Arabidopsis thaliana DCD, Bifunctional D-cysteine desulfhydrase/1-aminocyclopropane-1-carboxylate deaminase, mitochondrial

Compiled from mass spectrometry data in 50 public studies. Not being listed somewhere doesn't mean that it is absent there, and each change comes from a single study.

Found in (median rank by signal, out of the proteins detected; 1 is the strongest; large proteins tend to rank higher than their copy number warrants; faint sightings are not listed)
leaf epidermis — rank 730 of 3700 (1 study)
leaf epidermis (Arabidopsis thaliana with Fusarium graminearum) — rank 880 of 3600 (1 study)
cell suspension culture — rank 1300 of 4800 (1 study)
seedling — rank 1300 of 4300 (15 studies, middle half 1100 to 1600)
whole plant — rank 1400 of 4600 (5 studies, 1200 to 2700)
leaf — rank 1200 of 2800 (11 studies, middle half 860 to 1300)
seed — rank 2000 of 7800 (1 study)
shoot — rank 1600 of 4400 (5 studies, 1400 to 1800)
root — rank 1900 of 5700 (6 studies, 920 to 2900)
cultured cells — rank 1500 of 3500 (3 studies, 1500 to 2600)
seedling (Arabidopsis thaliana with Actinacidiphila bryophytorum) — rank 1600 of 2400 (1 study)
seedling (Arabidopsis thaliana with Actinacidiphila cocklensis) — rank 1600 of 2400 (1 study)
rosette — rank 2100 of 3800 (3 studies, 1000 to 2300)

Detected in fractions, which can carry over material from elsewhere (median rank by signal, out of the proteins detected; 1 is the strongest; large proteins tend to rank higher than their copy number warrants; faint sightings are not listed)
cell suspension culture, soluble fraction — rank 1600 of 6000 (1 study)

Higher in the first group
Cvi-0 vs Col-0, imbibed seeds, monosomal fraction [seeds of Arabidopsis thaliana accession Cvi-0 vs seeds of Arabidopsis thaliana accession Col-0]: 2.1-fold (n=3)
nitrogen starvation vs control with nitrogen, in atg5 knockout [Arabidopsis thaliana plants]: 1.6-fold (n=4)
nitrogen starvation vs control with nitrogen, in atg7 knockout [Arabidopsis thaliana plants]: 1.7-fold (n=4)
nitrogen starvation vs control with nitrogen, in atg8 nine-gene mutant [Arabidopsis thaliana plants]: 1.5-fold (n=4)

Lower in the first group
cold acclimation vs non-acclimated [apoplastic cell wall-associated proteins extracted with CaCl2 from rosettes of Arabidopsis thaliana accession Col-0]: 2.5-fold (n=4)

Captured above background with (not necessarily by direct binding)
MTF BirA mitochondrial pull-down vs wild-type control pull-down [streptavidin pull-downs of mitochondria from Arabidopsis thaliana root cell cultures]: 2.3-fold (n=3)
mRACE pull-down of MTF-labelled mitochondria vs wild-type negative control, root cultures [mRACE affinity purifications from Arabidopsis thaliana root cultures]: 2.5-fold (n=3)
TurboID-ROP6 pull-down vs TurboID-YFP alone, both IAA-treated [streptavidin pull-downs from 7-day-old Arabidopsis thaliana seedlings expressing TurboID-Venus-ROP6 vs streptavidin pull-downs from 7-day-old Arabidopsis thaliana seedlings expressing TurboID-YFP]: 3.2-fold (n=3)